**Atl2 (Atlastin GTPase 2), Rattus norvegicus [F1LQ09]**

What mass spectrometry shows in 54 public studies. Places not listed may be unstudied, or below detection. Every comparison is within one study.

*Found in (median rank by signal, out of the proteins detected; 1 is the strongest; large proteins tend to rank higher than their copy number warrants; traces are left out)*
blood [#310 of 1400 (1 study)]
thymus [#940 of 3800 (1 study)]
INS-1 cells [#1100 of 5000 (1 study)]
tibialis anterior muscle [#410 of 640 (1 study)]
primary hepatocytes [#770 of 2200 (1 study)]
liver [#1000 of 3600 (8 studies, middle half 830 to 1300)]
bone marrow mesenchymal stromal cells [#1500 of 7300 (1 study)]
R28 cells [#1100 of 4200 (1 study)]
INS-1E cells [#1500 of 6300 (2 studies, 1000 to 2000)]
skeletal muscle [#1100 of 3400 (1 study)]
left atrium [#1500 of 5600 (1 study)]
brain [#1300 of 3900 (3 studies, 670 to 2400)]
right atrium [#1600 of 5700 (1 study)]
nucleus accumbens [#1600 of 5900 (2 studies, 1300 to 2000)]
primitive heart tube [#1800 of 7100 (1 study)]
left ventricle [#1700 of 5400 (1 study)]
right ventricle [#1800 of 5300 (1 study)]
frontal cortex [#2000 of 5800 (2 studies, 1900 to 2100)]
spermatocytes [#1800 of 4300 (1 study)]
medial prefrontal cortex [#1900 of 4500 (1 study)]
heart primordium [#2400 of 7200 (1 study)]
heart [#2100 of 5500 (4 studies, 1300 to 4100)]
medial amygdala [#2000 of 4500 (1 study)]
spermatids [#2000 of 4200 (1 study)]
PC12 cells [#1800 of 3600 (1 study)]
testis [#2000 of 4400 (2 studies, 850 to 3200)]
neurointermediate lobe of pituitary [#2700 of 7400 (2 studies, 2600 to 2800)]
prostate [#2000 of 3900 (1 study)]
RCS cells [#1800 of 3400 (1 study)]
cortical neurons [#2200 of 4700 (1 study)]
hippocampus [#2300 of 5200 (4 studies, 1800 to 3000)]
heart left ventricle [#2200 of 3600 (2 studies, 1700 to 2700)]
submandibular gland [#2600 of 4700 (1 study)]
lung [#3400 of 7600 (2 studies, 3000 to 3800)]
Sertoli cells [#2600 of 4400 (1 study)]
atrial cardiomyocytes [#2700 of 4400 (1 study)]
kidney [#3700 of 7600 (2 studies, 3300 to 4100)]
cardiomyocytes [#3200 of 5500 (1 study)]
NR8383 cells [#3500 of 6000 (1 study)]
glomerulus [#3800 of 6200 (1 study)]
cultured neuronal cells [#3900 of 6300 (1 study)]

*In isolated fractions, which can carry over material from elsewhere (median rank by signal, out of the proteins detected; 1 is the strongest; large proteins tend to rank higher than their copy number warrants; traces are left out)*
liver, microsomes [#580 of 5400 (1 study)]
INS-1E cells, membranes [#840 of 9300 (1 study)]
L6 myoblasts, membranes [#720 of 6200 (1 study)]
brain, synaptic vesicles [#780 of 3200 (1 study)]
frontal cortex, synaptosomes [#1700 of 6700 (1 study)]

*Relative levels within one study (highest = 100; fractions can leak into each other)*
skeletal muscle 100, lung 24, testis 24, kidney 16
fractions of INS-1E cells: membranes 100, whole 38, nucleus 14, cytoplasm 3

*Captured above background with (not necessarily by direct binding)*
streptavidin pull-downs of pacSph-labelled sphingolipid-protein complexes from Sgpl1-knockout rat Ins1E cells; UV crosslinking vs no UV, after pacSph labelling: 3.1-fold (n=4, technical repeats)

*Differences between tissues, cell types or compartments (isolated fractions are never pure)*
Rattus norvegicus brain; synaptic vesicle fraction vs synaptosome fraction: 1.9-fold higher (n=3)
Rattus norvegicus INS-1E cells; cytoplasm vs total lysate: 19-fold lower (n=3)
Rattus norvegicus INS-1E cells; membrane fraction vs total lysate: 2.2-fold higher (n=3)
Rattus norvegicus INS-1E cells; nucleus vs total lysate: 2.7-fold lower (n=3)
Rattus norvegicus; kidney vs liver: quantified only in liver (n=3)
Rattus norvegicus; leg muscle vs kidney: 6.2-fold higher (n=4)
Rattus norvegicus; testis vs liver: 1.8-fold lower (n=3)